# Cleavage and polyadenylation specificity factor subunit 3 (CPSF3), Homo sapiens (entries 1 to 252 of 757)

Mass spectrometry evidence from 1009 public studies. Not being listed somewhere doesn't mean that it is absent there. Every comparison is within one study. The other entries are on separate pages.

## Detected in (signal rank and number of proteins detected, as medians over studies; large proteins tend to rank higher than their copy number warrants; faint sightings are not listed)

• myotubes  no. 95 of 4800 (1 study)
• epithelial cells  no. 260 of 2900 (1 study)
• HL-60 cells  no. 680 of 5700 (3 studies, 630 to 1800)
• HBLAK cells  no. 470 of 2400 (1 study)
• OCI-Ly1 cells  no. 900 of 7900 (1 study)
• KM12 cells  no. 870 of 6700 (1 study)
• MDA-MB-231-LM2 cells  no. 810 of 5600 (1 study)
• NCI-H660 cells  no. 1100 of 9500 (1 study)
• D283 Med cells  no. 1100 of 9600 (1 study)
• iPSC-derived dopaminergic neurons  no. 1100 of 8800 (1 study)
• WaGa cells (Homo sapiens with Merkel cell polyomavirus)  no. 790 of 4200 (1 study)
• SCaBER cells  no. 940 of 5400 (1 study)
• TEX cells  no. 1100 of 6800 (1 study)
• lymphoma cell lines  no. 1300 of 9100 (1 study)
• hESC-derived organoids  no. 1100 of 7200 (1 study)
• cultured cancer cells  no. 1200 of 8300 (1 study)
• HMy2.C1R cells  no. 1200 of 7700 (1 study)
• urothelial cells (Homo sapiens with BK polyomavirus)  no. 1200 of 7500 (1 study)
• U1 cells (Homo sapiens with Human immunodeficiency virus 1)  no. 1100 of 6400 (1 study)
• trophectoderm-like cells  no. 1300 of 8600 (1 study)
• BT-474 cells  no. 1100 of 5800 (4 studies, 700 to 1200)
• embryonic stem cells  no. 1200 of 7100 (6 studies, 950 to 2100)
• A673 cells  no. 1100 of 5900 (2 studies, 990 to 1200)
• COR-L24 cells  no. 1300 of 8500 (1 study)
• OV231 cells  no. 1200 of 7200 (1 study)
• urothelial cells  no. 1200 of 7500 (1 study)
• acute myeloid leukemia cells  no. 930 of 4300 (1 study)
• HAP1 cells  no. 1200 of 7000 (12 studies, middle half 950 to 1500)
• HSC-6 cells  no. 840 of 3200 (1 study)
• renal proximal tubular epithelial cells (Homo sapiens with BK polyomavirus)  no. 1300 of 7500 (1 study)
• OVCAR-3 cells  no. 1400 of 8700 (2 studies, 1200 to 1600)
• peripheral blood AML blasts  no. 1100 of 5500 (1 study)
• KYSE-270 cells  no. 1400 of 8300 (1 study)
• RC-K8 cells  no. 1300 of 7800 (1 study)
• renal proximal tubular epithelial cells  no. 1300 of 7500 (1 study)
• NCI-H1568 cells  no. 1300 of 7200 (1 study)
• N/TERT-1 keratinocytes  no. 1300 of 6900 (1 study)
• RD cells  no. 1300 of 7700 (2 studies, 1300 to 1400)
• iPSC-derived cardiac cells  no. 1300 of 6800 (1 study)
• T-REx-293 cells  no. 1300 of 7100 (2 studies, 1100 to 1500)
• 1321N1 cells  no. 1600 of 11000 (1 study)
• SU.86.86 cells  no. 1400 of 7900 (1 study)
• Huh7 cells (Homo sapiens with SARS coronavirus)  no. 1300 of 6500 (1 study)
• A549 cells (Homo sapiens with Human adenovirus C serotype 5)  no. 1200 of 5600 (1 study)
• SK-N-BE(2) cells (Homo sapiens with Human alphaherpesvirus 3)  no. 1200 of 5600 (1 study)
• VM-Cub-1 cells  no. 780 of 2400 (1 study)
• H9 embryonic stem cells  no. 1100 of 4600 (1 study)
• Huh7 cells (Homo sapiens with MERS coronavirus)  no. 1300 of 6900 (1 study)
• A549 cells (Homo sapiens with Simian adenovirus Y25 with Severe acute respiratory syndrome coronavirus 2)  no. 1300 of 6400 (1 study)
• ARPE-19 cells  no. 1300 of 6600 (2 studies, 660 to 2000)
• TT cells  no. 1500 of 8100 (1 study)
• induced pluripotent stem cells  no. 1400 of 7000 (20 studies, middle half 1100 to 1600)
• QBI-293 cells  no. 1400 of 7000 (1 study)
• CD8+ CAR-T cells  no. 1300 of 6400 (1 study)
• K562 cells  no. 1300 of 5900 (23 studies, middle half 1100 to 1600)
• 1411H cells  no. 760 of 2100 (1 study)
• JeKo-1 cells  no. 1300 of 5500 (1 study)
• DAOY cells  no. 1300 of 5900 (2 studies, 780 to 1800)
• Jurkat cells  no. 1300 of 6200 (17 studies, middle half 1200 to 1800)
• medulloblastoma tumor  no. 1500 of 8300 (1 study)
• neural stem cells  no. 1600 of 8400 (2 studies, 1200 to 1900)
• A2780 cells  no. 1500 of 7300 (3 studies, 1300 to 1600)
• ventricular zone  no. 870 of 2600 (1 study)
• CD4+ T cells  no. 1500 of 7700 (2 studies, 1100 to 1900)
• EGI-1 cells  no. 1300 of 5800 (1 study)
• SW1463 cells  no. 1600 of 8600 (1 study)
• pancreatic cancer cells  no. 1400 of 6300 (3 studies, 1300 to 2200)
• LM2 cells  no. 1500 of 7400 (1 study)
• TIG-3 cells  no. 1400 of 6700 (1 study)
• glioma stem cells  no. 1500 of 7000 (3 studies, 1300 to 2300)
• MIA PaCa-2 cells  no. 1400 of 6100 (8 studies, middle half 1200 to 1600)
• SH-SY5Y cells  no. 1500 of 7300 (14 studies, middle half 1200 to 1700)
• KARPAS-45 cells  no. 1000 of 3400 (1 study)
• PeTa cells  no. 1100 of 3700 (1 study)
• A549-hACE2 cells  no. 1500 of 6700 (1 study)
• SNU-C5 cells (Homo sapiens with Escherichia coli)  no. 1700 of 9100 (1 study)
• peripheral blood leukemia cells  no. 1400 of 5600 (3 studies, 1200 to 1400)
• T-ALL cells  no. 1600 of 7500 (1 study)
• U2OS cells  no. 1300 of 4800 (20 studies, middle half 1200 to 1500)
• P12-ICHIKAWA cells  no. 1100 of 3300 (1 study)
• A549-hACE2 cells (Homo sapiens with Severe acute respiratory syndrome coronavirus 2)  no. 1500 of 6700 (1 study)
• iPSC-derived neural cells  no. 1700 of 8300 (1 study)
• NT2-D1 cells  no. 1300 of 4800 (1 study)
• NALM-6 cells  no. 1700 of 8100 (1 study)
• CCRF-CEM cells  no. 1100 of 3600 (1 study)
• iPSC-derived endothelial cells  no. 1500 of 6700 (1 study)
• iPSC-derived cardiomyocyte differentiation culture  no. 1200 of 4400 (1 study)
• triple-negative breast cancer cells  no. 890 of 2300 (1 study)
• SaOS-2 cells  no. 1400 of 5400 (2 studies, 830 to 1900)
• SW1990 cells  no. 1600 of 7000 (1 study)
• LS180 cells  no. 1900 of 11000 (1 study)
• SK-MEL-147 cells  no. 1700 of 8000 (1 study)
• OV81.2 cells  no. 1600 of 7200 (1 study)
• medulloblastoma  no. 1700 of 7700 (2 studies, 1500 to 1800)
• iPSC-derived neuronal cells  no. 1700 of 7600 (1 study)
• Burkitt lymphoma tumor  no. 1300 of 4900 (1 study)
• SNU-C5 cells  no. 1700 of 8000 (1 study)
• pleura  no. 1400 of 5500 (1 study)
• low-grade serous ovarian cancer cells  no. 1100 of 3400 (1 study)
• PEO1 cells  no. 1500 of 6300 (1 study)
• MM6 cells  no. 1500 of 5900 (1 study)
• NB1 cells  no. 1800 of 8300 (2 studies, 1500 to 2000)
• CD34+ hematopoietic stem/progenitor cells  no. 1600 of 7000 (1 study)
• LS1034 cells  no. 1700 of 7900 (1 study)
• CHP-212 cells  no. 850 of 1900 (1 study)
• HCT-15 cells  no. 1400 of 5400 (1 study)
• MEL202 R625G-DEG cells  no. 1700 of 7900 (1 study)
• RPMI-8226 cells  no. 1500 of 6200 (2 studies, 1300 to 1800)
• MD55A3 cells  no. 1700 of 7700 (1 study)
• 92-1 cells  no. 1100 of 2900 (1 study)
• UM-UC-3 cells  no. 1300 of 4100 (2 studies, 1000 to 1500)
• brain organoids (Homo sapiens with Oropouche virus)  no. 1400 of 5200 (1 study)
• MOLM-13 cells  no. 1400 of 4800 (4 studies, 1100 to 2700)
• urothelial tumoroids  no. 1200 of 3800 (1 study)
• stem cell-derived cerebral organoids  no. 1500 of 5600 (1 study)
• A431 cells  no. 1800 of 7900 (3 studies, 1200 to 2400)
• SCC-25 cells  no. 1100 of 3300 (1 study)
• EOL-1 cells  no. 1500 of 5900 (1 study)
• C-28/I2 cells  no. 1200 of 3800 (1 study)
• PEER cells  no. 1200 of 3400 (1 study)
• HEK293 cells  no. 1600 of 6000 (44 studies, middle half 1300 to 2000)
• prostate cancer cells  no. 1800 of 8400 (2 studies, 1600 to 2100)
• embryoid bodies  no. 1700 of 7200 (1 study)
• OCI cells  no. 1100 of 2900 (1 study)
• skin tumor  no. 1600 of 6500 (1 study)
• T2 cells  no. 1400 of 4700 (1 study)
• THP-1 cells  no. 1400 of 4800 (16 studies, middle half 1200 to 1700)
• B-ALL cells  no. 870 of 1800 (1 study)
• U937 cells  no. 1500 of 5400 (6 studies, 1200 to 2500)
• ML-2 cells  no. 1600 of 5800 (1 study)
• Ramos cells  no. 1400 of 4500 (5 studies, 1000 to 1600)
• 293T cells (Homo sapiens with Severe acute respiratory syndrome coronavirus 2)  no. 1800 of 7600 (1 study)
• ALL-SIL cells  no. 1200 of 3300 (1 study)
• OCI-AML5 cells  no. 1600 of 5900 (1 study)
• SK-N-BE(2) cells  no. 1700 of 6600 (2 studies, 1200 to 2100)
• MOLT-16 cells  no. 1200 of 3400 (1 study)
• SIG-M5 cells  no. 1600 of 5800 (1 study)
• THP-1 cells (Homo sapiens with Semliki Forest virus)  no. 1400 of 4900 (1 study)
• LOUCY cells  no. 1200 of 3600 (1 study)
• neuroblastoma cells  no. 1300 of 3800 (1 study)
• fibroblasts (Homo sapiens with Human betaherpesvirus 5)  no. 1700 of 6900 (1 study)
• HPB-ALL cells  no. 1200 of 3200 (1 study)
• CD4+CCR6+ T cells  no. 1500 of 5000 (1 study)
• MKL-1 cells (Homo sapiens with Merkel cell polyomavirus)  no. 1300 of 3900 (1 study)
• iPSC-derived podocytes  no. 1200 of 3400 (1 study)
• patient-derived tumoroids  no. 1700 of 6600 (1 study)
• SW480 cells  no. 1700 of 6700 (8 studies, middle half 1400 to 2000)
• LP-1 cells  no. 1900 of 8100 (1 study)
• Flp-In 293 cells  no. 1800 of 7700 (1 study)
• THP-1 macrophages (Homo sapiens with Vaccinia virus)  no. 1800 of 7200 (1 study)
• Flp-In T-REx 293 cells  no. 1900 of 8300 (1 study)
• DU145 cells  no. 1700 of 6200 (2 studies, 1200 to 2100)
• pericytes  no. 1700 of 6500 (1 study)
• H441 cells  no. 1800 of 7600 (3 studies, 1300 to 2000)
• MV4-11 cells  no. 1700 of 6300 (6 studies, 1400 to 1900)
• CD34+ bone marrow cells  no. 1400 of 4100 (1 study)
• HEL92.1.7 cells  no. 1600 of 5800 (1 study)
• Panc 10.05 cells  no. 1600 of 5500 (1 study)
• A549 cells  no. 1700 of 6300 (26 studies, middle half 1500 to 2200)
• U-87 MG cells  no. 1800 of 7400 (3 studies, 1300 to 2000)
• KBM-7 cells  no. 1900 of 7500 (1 study)
• HEK293T cells  no. 1600 of 5500 (42 studies, middle half 1400 to 1900)
• A549 cells (Homo sapiens with Influenza A virus)  no. 1800 of 7100 (4 studies, 340 to 3500)
• Mono-Mac-6 cells  no. 1700 of 6000 (1 study)
• OECM-1 cells  no. 1800 of 6700 (1 study)
• IGROV1 cells  no. 1500 of 5200 (1 study)
• SF188 cells  no. 1100 of 2800 (1 study)
• lentoid bodies  no. 2000 of 8700 (1 study)
• HSB-2 cells  no. 1200 of 3300 (1 study)
• ES-2 cells  no. 1500 of 4800 (1 study)
• colorectal cancer organoids  no. 1700 of 6200 (3 studies, 1100 to 2400)
• HT-1080 cells  no. 1500 of 5000 (5 studies, 1000 to 2600)
• HCT116 cells  no. 1600 of 5300 (33 studies, middle half 1200 to 1900)
• BT-20 cells  no. 1700 of 6000 (2 studies, 1500 to 1900)
• intermediate monocytes  no. 1400 of 4100 (1 study)
• SW1710 cells  no. 1100 of 2500 (1 study)
• giant cell tumor of bone cells  no. 1800 of 7000 (1 study)
• cerebral organoids  no. 1700 of 6100 (7 studies, 1100 to 2300)
• MOLT-4 cells  no. 1600 of 5600 (2 studies, 1500 to 1700)
• SKOV3-IP1 cells  no. 1700 of 6300 (1 study)
• GSC456 glioblastoma stem cells  no. 1800 of 7000 (1 study)
• OMM2.3 cells  no. 1300 of 3300 (1 study)
• iPSC-derived cardiomyocytes  no. 1700 of 6100 (6 studies, 1400 to 3300)
• MNT-1 cells  no. 1700 of 5800 (2 studies, 1400 to 2000)
• mesangial cells  no. 1800 of 6800 (1 study)
• pericytes (Homo sapiens with Human immunodeficiency virus 1 with Severe acute respiratory syndrome coronavirus 2)  no. 1800 of 6500 (1 study)
• SD-1 cells  no. 1700 of 5700 (1 study)
• 293T cells  no. 1600 of 5400 (2 studies, 1600 to 1700)
• OE33 cells  no. 1500 of 4600 (2 studies, 890 to 2100)
• RH36 cells  no. 1500 of 4300 (1 study)
• NIH:OVCAR-3 cells  no. 1600 of 4900 (1 study)
• KG-1a cells  no. 1700 of 6000 (1 study)
• LUHMES cells  no. 1600 of 4700 (2 studies, 1300 to 1800)
• gastric cancer cell lines  no. 2000 of 7500 (1 study)
• PC-3 cells  no. 1800 of 6400 (9 studies, middle half 1700 to 2400)
• naive T cells  no. 1700 of 5400 (1 study)
• SET-2 cells  no. 1800 of 5900 (1 study)
• HaCaT cells  no. 1700 of 5800 (5 studies, 750 to 2800)
• cultured breast cell line  no. 1900 of 6900 (1 study)
• HPAC cells  no. 1800 of 6100 (1 study)
• SW620 cells  no. 1900 of 6500 (5 studies, 1300 to 2300)
• Ewing sarcoma cells  no. 2000 of 7300 (1 study)
• pluripotent stem cells  no. 1700 of 5600 (1 study)
• memory T cells  no. 1700 of 5500 (1 study)
• dermal microvascular endothelial cells  no. 1900 of 6700 (2 studies, 1100 to 2700)
• Merkel cell carcinoma xenograft tumor (Homo sapiens with Mus musculus)  no. 2400 of 11000 (1 study)
• iPS cells  no. 1400 of 3800 (4 studies, 1000 to 1500)
• pericytes (Homo sapiens with Severe acute respiratory syndrome coronavirus 2)  no. 1900 of 6500 (1 study)
• MCF7-TR cells  no. 1300 of 3100 (1 study)
• OE19 cells  no. 1300 of 3200 (1 study)
• KG-1 cells  no. 1800 of 6000 (1 study)
• OCI-AML2 cells  no. 1700 of 5200 (2 studies)
• osteosarcoma cells  no. 2000 of 7100 (1 study)
• neural stem cell spheroids  no. 1200 of 2600 (1 study)
• SK-N-SH cells  no. 1400 of 3300 (1 study)
• GAMG cells  no. 2000 of 7000 (2 studies, 1600 to 2300)
• SKM-1 cells  no. 1800 of 6000 (1 study)
• hematopoietic stem cells  no. 1400 of 3500 (1 study)
• RS4;11 cells  no. 1800 of 5800 (1 study)
• A375 cells  no. 1800 of 5900 (12 studies, middle half 1400 to 2200)
• VL-17A cells  no. 1800 of 6100 (1 study)
• ovarian clear cell carcinoma cells  no. 1800 of 6100 (1 study)
• neural progenitor cells  no. 2000 of 7300 (3 studies, 1200 to 2100)
• pancreatic duct-like organoids  no. 1700 of 5200 (2 studies, 1200 to 2200)
• PL-21 cells  no. 1800 of 5700 (1 study)
• Expi293F cells  no. 1400 of 3400 (1 study)
• SNU-423 cells  no. 1900 of 6600 (1 study)
• SK-MEL-28 cells  no. 2000 of 7000 (2 studies)
• liver sinusoidal endothelial cells  no. 2000 of 6800 (1 study)
• cortical plate  no. 1200 of 2600 (1 study)
• Kasumi-1 cells  no. 1600 of 4500 (3 studies, 1300 to 2000)
• Ewing sarcoma xenograft tumors (Homo sapiens with Mus musculus)  no. 1800 of 5600 (1 study)
• imBMEP-A cells  no. 1400 of 3500 (1 study)
• cervical squamous cell carcinoma cells  no. 1900 of 6300 (1 study)
• LNCaP cells  no. 1800 of 6000 (7 studies, 1400 to 2300)
• Caki-1 cells  no. 1400 of 3400 (1 study)
• HSMM-C3 cells  no. 1500 of 4100 (1 study)
• HT-29 cells  no. 2100 of 7500 (5 studies, 1600 to 2200)
• ME-1 cells  no. 1800 of 5800 (1 study)
• AC16 cells  no. 1900 of 6500 (2 studies, 1800 to 2100)
• fibroblasts (Homo sapiens with Murine respirovirus)  no. 2100 of 7300 (1 study)
• SU-DIPGXIII cells  no. 1200 of 2600 (1 study)
• A431/CCKBR cells  no. 1400 of 3500 (1 study)
• PSN1 cells  no. 2300 of 8900 (1 study)
• BT-549 cells  no. 1900 of 5900 (4 studies, 1200 to 2200)
• RKO cells  no. 1800 of 5200 (9 studies, middle half 1500 to 1900)
• HPNE cells  no. 1700 of 4900 (1 study)
• SUM159PT cells  no. 1800 of 5600 (5 studies, 970 to 2600)
• MEG-01 cells  no. 2100 of 7300 (2 studies, 1700 to 2400)
• CD4+ CAR-T cells  no. 1700 of 5100 (1 study)
• peripheral blood mononuclear cells  no. 1900 of 6100 (4 studies, 900 to 3000)
• H460 cells  no. 1700 of 4800 (2 studies, 1500 to 1800)